Mesocricetus auratus Calcium uniporter protein (Mcu) [A0A3Q0CT99]

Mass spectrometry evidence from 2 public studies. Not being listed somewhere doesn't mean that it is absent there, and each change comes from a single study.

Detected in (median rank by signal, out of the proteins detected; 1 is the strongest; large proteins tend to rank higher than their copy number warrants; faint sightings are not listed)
• BHK-21 cells  no. 2700 of 7000 (1 study)
• inferior colliculus  no. 2700 of 5000 (1 study)

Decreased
• 4 °C cold exposure vs 37 °C, in hamster BHK-21 fibroblast cells: 1.4x (n=4)